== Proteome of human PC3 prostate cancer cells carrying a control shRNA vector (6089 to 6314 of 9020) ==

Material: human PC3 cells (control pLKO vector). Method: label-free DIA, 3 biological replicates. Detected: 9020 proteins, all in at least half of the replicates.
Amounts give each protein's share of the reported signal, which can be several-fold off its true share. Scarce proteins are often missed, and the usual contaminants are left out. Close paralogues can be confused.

- PARP16 – Protein mono-ADP-ribosyltransferase PARP16 | 9.3 ppm
- KIF13A – Kinesin-like protein KIF13A | 9.3 ppm
- HYI – Putative hydroxypyruvate isomerase | 9.3 ppm
- ATG14 – Beclin 1-associated autophagy-related key regulator | 9.3 ppm
- CTSL – Procathepsin L | 9.3 ppm
- ALKBH8 – tRNA (carboxymethyluridine(34)-5-O)-methyltransferase ALKBH8 | 9.3 ppm
- MED29 – Mediator of RNA polymerase II transcription subunit 29 | 9.3 ppm
- AURKB – Aurora kinase B | 9.3 ppm
- CDC26 – Anaphase-promoting complex subunit CDC26 | 9.2 ppm
- GNAZ – Guanine nucleotide-binding protein G(z) subunit alpha | 9.2 ppm
- TRAPPC14 – Trafficking protein particle complex subunit 14 | 9.2 ppm
- RMDN2 – Regulator of microtubule dynamics protein 2 | 9.2 ppm
- MCUR1 – Mitochondrial calcium uniporter regulator 1 | 9.2 ppm
- LSM10 – U7 snRNA-associated Sm-like protein LSm10 | 9.2 ppm
- DTD2 – D-aminoacyl-tRNA deacylase 2 | 9.2 ppm
- ARID4A – AT-rich interactive domain-containing protein 4A | 9.2 ppm
- KCNN4 – Intermediate conductance calcium-activated potassium channel protein 4 | 9.2 ppm
- LAMTOR5 – Ragulator complex protein LAMTOR5 | 9.2 ppm
- ZNF195 – Zinc finger protein 195 | 9.2 ppm
- FBXL15 – F-box/LRR-repeat protein 15 | 9.2 ppm
- LTBP1 – Latent-transforming growth factor beta-binding protein 1 | 9.2 ppm
- IFI44 – Interferon-induced protein 44 | 9.2 ppm
- SNX30 – Sorting nexin-30 | 9.2 ppm
- NSMCE1 – Non-structural maintenance of chromosomes element 1 homolog | 9.1 ppm
- SAMD4B – Protein Smaug homolog 2 | 9.1 ppm
- SENP2 – Sentrin-specific protease 2 | 9.1 ppm
- MFGE8 – Lactadherin | 9.1 ppm
- FOXJ3 – Forkhead box protein J3 | 9.1 ppm
- SIGIRR – Single Ig IL-1-related receptor | 9.1 ppm
- NPRL3 – GATOR1 complex protein NPRL3 | 9.1 ppm
- ATP13A2 – Polyamine-transporting ATPase 13A2 | 9.1 ppm
- SUPT7L – STAGA complex 65 subunit gamma | 9.1 ppm
- DPP4 – Dipeptidyl peptidase 4 | 9.1 ppm
- PARP10 – Protein mono-ADP-ribosyltransferase PARP10 | 9.1 ppm
- CRCP – DNA-directed RNA polymerase III subunit RPC9 | 9.1 ppm
- ABHD17B – Alpha/beta hydrolase domain-containing protein 17B | 9.1 ppm
- PISD – Phosphatidylserine decarboxylase proenzyme, mitochondrial | 9.1 ppm
- KSR1 – Kinase suppressor of Ras 1 | 9.1 ppm
- DENND2A – DENN domain-containing protein 2A | 9 ppm
- MILR1 – Allergin-1 | 9 ppm
- C1GALT1 – Glycoprotein-N-acetylgalactosamine 3-beta-galactosyltransferase 1 | 9 ppm
- ZDHHC12 – Palmitoyltransferase ZDHHC12 | 9 ppm
- TXNIP – Thioredoxin-interacting protein | 9 ppm
- LRRC8D – Volume-regulated anion channel subunit LRRC8D | 9 ppm
- NRGN – Neurogranin | 9 ppm
- RBKS – Ribokinase | 9 ppm
- VEZT – Vezatin | 9 ppm
- MAPRE2 – Microtubule-associated protein RP/EB family member 2 | 9 ppm
- TMC7 – Transmembrane channel-like protein 7 | 9 ppm
- MT-ND5 – NADH-ubiquinone oxidoreductase chain 5 | 9 ppm
- VEZF1 – Vascular endothelial zinc finger 1 | 9 ppm
- RASSF2 – Ras association domain-containing protein 2 | 9 ppm
- SIN3B – Paired amphipathic helix protein Sin3b | 8.9 ppm
- KAT2B – Histone acetyltransferase KAT2B | 8.9 ppm
- DPH2 – 2-(3-amino-3-carboxypropyl)histidine synthase subunit 2 | 8.9 ppm
- TCF7L2 – Transcription factor 7-like 2 | 8.9 ppm
- PTPN14 – Tyrosine-protein phosphatase non-receptor type 14 | 8.9 ppm
- TAF5L – TAF5-like RNA polymerase II p300/CBP-associated factor-associated factor 65 kDa subunit 5L | 8.9 ppm
- ZNF627 – Zinc finger protein 627 | 8.9 ppm
- EAPP – E2F-associated phosphoprotein | 8.9 ppm
- SORBS1 – Sorbin and SH3 domain-containing protein 1 | 8.9 ppm
- ADCK5 – Uncharacterized aarF domain-containing protein kinase 5 | 8.9 ppm
- DGCR8 – Microprocessor complex subunit DGCR8 | 8.9 ppm
- CCNYL1 – Cyclin-Y-like protein 1 | 8.9 ppm
- TACSTD2 – Tumor-associated calcium signal transducer 2 | 8.9 ppm
- RUNX2 – Runt-related transcription factor 2 | 8.9 ppm
- CHEK1 – Serine/threonine-protein kinase Chk1 | 8.9 ppm
- NDUFB4 – NADH dehydrogenase [ubiquinone] 1 beta subcomplex subunit 4 | 8.9 ppm
- REX1BD – Required for excision 1-B domain-containing protein | 8.9 ppm
- IGSF8 – Immunoglobulin superfamily member 8 | 8.9 ppm
- ZMAT2 – Zinc finger matrin-type protein 2 | 8.9 ppm
- KIF15 – Kinesin-like protein KIF15 | 8.9 ppm
- PQBP1 – Polyglutamine-binding protein 1 | 8.9 ppm
- RSAD1 – Radical S-adenosyl methionine domain-containing protein 1, mitochondrial | 8.9 ppm
- CLCN7 – H(+)/Cl(-) exchange transporter 7 | 8.8 ppm
- RELCH – RAB11-binding protein RELCH | 8.8 ppm
- ZNF625 – Zinc finger protein 625 | 8.8 ppm
- ANKRD54 – Ankyrin repeat domain-containing protein 54 | 8.8 ppm
- PPP2R3A – Serine/threonine-protein phosphatase 2A regulatory subunit B'' subunit alpha | 8.8 ppm
- PLPP6 – Polyisoprenoid diphosphate/phosphate phosphohydrolase PLPP6 | 8.8 ppm
- GOLM2 – Protein GOLM2 | 8.8 ppm
- C14orf119 – Uncharacterized protein C14orf119 | 8.8 ppm
- CD70 – CD70 antigen | 8.8 ppm
- LAMA4 – Laminin subunit alpha-4 | 8.8 ppm
- ZNF248 – Zinc finger protein 248 | 8.8 ppm
- SOCS6 – Suppressor of cytokine signaling 6 | 8.8 ppm
- ZNF273 – Zinc finger protein 273 | 8.8 ppm
- BBS1 – BBSome complex member BBS1 | 8.8 ppm
- TMEM67 – Meckelin | 8.8 ppm
- DNAL1 – Dynein axonemal light chain 1 | 8.8 ppm
- CLIC3 – Chloride intracellular channel protein 3 | 8.8 ppm
- CEP131 – Centrosomal protein of 131 kDa | 8.8 ppm
- CCDC71L – Coiled-coil domain-containing protein 71L | 8.8 ppm
- DDX60L – Probable ATP-dependent RNA helicase DDX60-like | 8.8 ppm
- MMADHC – Cobalamin trafficking protein CblD | 8.8 ppm
- NCAPD3 – Condensin-2 complex subunit D3 | 8.8 ppm
- DPP8 – Dipeptidyl peptidase 8 | 8.8 ppm
- TBC1D2 – TBC1 domain family member 2A | 8.8 ppm
- TUBAL3 – Tubulin alpha chain-like 3 | 8.8 ppm
- TMEM104 – Transmembrane protein 104 | 8.8 ppm
- AP5S1 – AP-5 complex subunit sigma-1 | 8.8 ppm
- ZNF687 – Zinc finger protein 687 | 8.8 ppm
- LAMA3 – Laminin subunit alpha-3 | 8.8 ppm
- ESS2 – Splicing factor ESS-2 homolog | 8.8 ppm
- SIRPA – Tyrosine-protein phosphatase non-receptor type substrate 1 | 8.8 ppm
- SPRY1 – Protein sprouty homolog 1 | 8.8 ppm
- USP40 – Ubiquitin carboxyl-terminal hydrolase 40 | 8.8 ppm
- RTN2 – Reticulon-2 | 8.8 ppm
- NVL – Nuclear valosin-containing protein-like | 8.7 ppm
- SAPCD2 – Suppressor APC domain-containing protein 2 | 8.7 ppm
- TUT7 – Terminal uridylyltransferase 7 | 8.7 ppm
- KCNK1 – Potassium channel subfamily K member 1 | 8.7 ppm
- ZFAND3 – AN1-type zinc finger protein 3 | 8.7 ppm
- FBXW2 – F-box/WD repeat-containing protein 2 | 8.7 ppm
- TRABD – TraB domain-containing protein | 8.7 ppm
- CDC25C – M-phase inducer phosphatase 3 | 8.7 ppm
- COBLL1 – Cordon-bleu protein-like 1 | 8.7 ppm
- TYK2 – Non-receptor tyrosine-protein kinase TYK2 | 8.7 ppm
- CEP44 – Centrosomal protein of 44 kDa | 8.7 ppm
- PJA2 – E3 ubiquitin-protein ligase Praja-2 | 8.7 ppm
- RIC8B – Chaperone Ric-8B | 8.7 ppm
- NTN4 – Netrin-4 | 8.7 ppm
- ABCA3 – Phospholipid-transporting ATPase ABCA3 | 8.7 ppm
- NDRG2 – Protein NDRG2 | 8.7 ppm
- ZNF496 – Zinc finger protein 496 | 8.7 ppm
- ADSS1 – Adenylosuccinate synthetase isozyme 1 | 8.7 ppm
- HIP1R – Huntingtin-interacting protein 1-related protein | 8.7 ppm
- FRA10AC1 – Protein FRA10AC1 | 8.7 ppm
- INO80 – Chromatin-remodeling ATPase INO80 | 8.7 ppm
- CCDC102A – Coiled-coil domain-containing protein 102A | 8.7 ppm
- CHD6 – Chromodomain-helicase-DNA-binding protein 6 | 8.7 ppm
- CCP110 – Centriolar coiled-coil protein of 110 kDa | 8.7 ppm
- SNX16 – Sorting nexin-16 | 8.6 ppm
- SYTL2 – Synaptotagmin-like protein 2 | 8.6 ppm
- GLDC – Glycine dehydrogenase (decarboxylating), mitochondrial | 8.6 ppm
- RNF24 – RING finger protein 24 | 8.6 ppm
- BOD1 – Biorientation of chromosomes in cell division protein 1 | 8.6 ppm
- CEP290 – Centrosomal protein of 290 kDa | 8.6 ppm
- TAF1 – Transcription initiation factor TFIID subunit 1 | 8.6 ppm
- TERF2 – Telomeric repeat-binding factor 2 | 8.6 ppm
- CBLL1 – E3 ubiquitin-protein ligase Hakai | 8.6 ppm
- MSRB3 – Methionine-R-sulfoxide reductase B3 | 8.6 ppm
- KDM5C – Lysine-specific demethylase 5C | 8.6 ppm
- DSN1 – Kinetochore-associated protein DSN1 homolog | 8.6 ppm
- CNST – Consortin | 8.6 ppm
- TAF8 – Transcription initiation factor TFIID subunit 8 | 8.6 ppm
- CYFIP2 – Cytoplasmic FMR1-interacting protein 2 | 8.6 ppm
- PLEKHA7 – Pleckstrin homology domain-containing family A member 7 | 8.6 ppm
- OSTM1 – Osteopetrosis-associated transmembrane protein 1 | 8.6 ppm
- STEAP2 – Metalloreductase STEAP2 | 8.6 ppm
- FER – Tyrosine-protein kinase Fer | 8.6 ppm
- MED10 – Mediator of RNA polymerase II transcription subunit 10 | 8.6 ppm
- TNK2 – Activated CDC42 kinase 1 | 8.6 ppm
- RABL2A/RABL2B – Rab-like protein 2A | 8.6 ppm
- ZFYVE27 – Protrudin | 8.6 ppm
- ACBD7 – Acyl-CoA-binding domain-containing protein 7 | 8.6 ppm
- MICOS13 – MICOS complex subunit MIC13 | 8.6 ppm
- TRPS1 – Zinc finger transcription factor Trps1 | 8.5 ppm
- DCAF16 – DDB1- and CUL4-associated factor 16 | 8.5 ppm
- ZNF629 – Zinc finger protein 629 | 8.5 ppm
- FBXO28 – F-box only protein 28 | 8.5 ppm
- IFI30 – Gamma-interferon-inducible lysosomal thiol reductase | 8.5 ppm
- TEFM – Transcription elongation factor, mitochondrial | 8.5 ppm
- EVA1A – Protein eva-1 homolog A | 8.5 ppm
- IVNS1ABP – Influenza virus NS1A-binding protein | 8.5 ppm
- CTDSP1 – Carboxy-terminal domain RNA polymerase II polypeptide A small phosphatase 1 | 8.5 ppm
- FAM118A – Protein FAM118A | 8.5 ppm
- PBX2 – Pre-B-cell leukemia transcription factor 2 | 8.5 ppm
- RCOR3 – REST corepressor 3 | 8.5 ppm
- POLD4 – DNA polymerase delta subunit 4 | 8.5 ppm
- HCFC2 – Host cell factor 2 | 8.5 ppm
- SKP2 – S-phase kinase-associated protein 2 | 8.5 ppm
- ACBD6 – Acyl-CoA-binding domain-containing protein 6 | 8.5 ppm
- PHLDA1 – Pleckstrin homology-like domain family A member 1 | 8.5 ppm
- GMEB2 – Glucocorticoid modulatory element-binding protein 2 | 8.5 ppm
- ARHGAP28 – Rho GTPase-activating protein 28 | 8.5 ppm
- NSRP1 – Nuclear speckle splicing regulatory protein 1 | 8.5 ppm
- SH3RF1 – E3 ubiquitin-protein ligase SH3RF1 | 8.5 ppm
- CENPX – Centromere protein X | 8.5 ppm
- ICE1 – Little elongation complex subunit 1 | 8.5 ppm
- SLC19A1 – Reduced folate transporter | 8.5 ppm
- FEZ2 – Fasciculation and elongation protein zeta-2 | 8.5 ppm
- SRCAP – Helicase SRCAP | 8.5 ppm
- TINAGL1 – Tubulointerstitial nephritis antigen-like | 8.5 ppm
- SLC1A4 – Neutral amino acid transporter A | 8.4 ppm
- TMT1B – Thiol S-methyltransferase TMT1B | 8.4 ppm
- ZNF609 – Zinc finger protein 609 | 8.4 ppm
- ITGB3 – Integrin beta-3 | 8.4 ppm
- USP46 – Ubiquitin carboxyl-terminal hydrolase 46 | 8.4 ppm
- CEMIP – Cell migration-inducing and hyaluronan-binding protein | 8.4 ppm
- CDCA8 – Borealin | 8.4 ppm
- ADRB2 – Beta-2 adrenergic receptor | 8.4 ppm
- PTGFRN – Prostaglandin F2 receptor negative regulator | 8.4 ppm
- USP38 – Ubiquitin carboxyl-terminal hydrolase 38 | 8.4 ppm
- CLSTN1 – Calsyntenin-1 | 8.4 ppm
- ZC3H8 – Zinc finger CCCH domain-containing protein 8 | 8.4 ppm
- CLCN6 – H(+)/Cl(-) exchange transporter 6 | 8.4 ppm
- DUS1L – tRNA-dihydrouridine(16/17) synthase [NAD(P)(+)]-like | 8.4 ppm
- CCDC174 – Coiled-coil domain-containing protein 174 | 8.4 ppm
- MX1 – Interferon-induced GTP-binding protein Mx1 | 8.4 ppm
- ATP7B – Copper-transporting ATPase 2 | 8.4 ppm
- ARL15 – ADP-ribosylation factor-like protein 15 | 8.4 ppm
- BANP – Protein BANP | 8.4 ppm
- NMRK1 – Nicotinamide riboside kinase 1 | 8.4 ppm
- ERCC1 – DNA excision repair protein ERCC-1 | 8.4 ppm
- GGACT – Gamma-glutamylaminecyclotransferase | 8.4 ppm
- CPNE2 – Copine-2 | 8.4 ppm
- TRMT2B – tRNA (uracil-5-)-methyltransferase homolog B | 8.4 ppm
- USP22 – Ubiquitin carboxyl-terminal hydrolase 22 | 8.4 ppm
- DOCK11 – Dedicator of cytokinesis protein 11 | 8.3 ppm
- PCDHA12 – Protocadherin alpha-12 | 8.3 ppm
- AMMECR1 – Nuclear protein AMMECR1 | 8.3 ppm
- VPS37A – Vacuolar protein sorting-associated protein 37A | 8.3 ppm
- CDR2 – Cerebellar degeneration-related protein 2 | 8.3 ppm
- FADS3 – Fatty acid desaturase 3 | 8.3 ppm
- VANGL1 – Vang-like protein 1 | 8.3 ppm
- TLE5 – TLE family member 5 | 8.3 ppm
- ACTR5 – Actin-related protein 5 | 8.3 ppm
- NRDE2 – Nuclear exosome regulator NRDE2 | 8.3 ppm
- ICE2 – Little elongation complex subunit 2 | 8.3 ppm
- NABP2 – SOSS complex subunit B1 | 8.3 ppm
- ABL2 – Tyrosine-protein kinase ABL2 | 8.3 ppm
- BLZF1 – Golgin-45 | 8.3 ppm
- FBXO42 – F-box only protein 42 | 8.3 ppm
- DNMT3A – DNA (cytosine-5)-methyltransferase 3A | 8.3 ppm
- CKS2 – Cyclin-dependent kinases regulatory subunit 2 | 8.3 ppm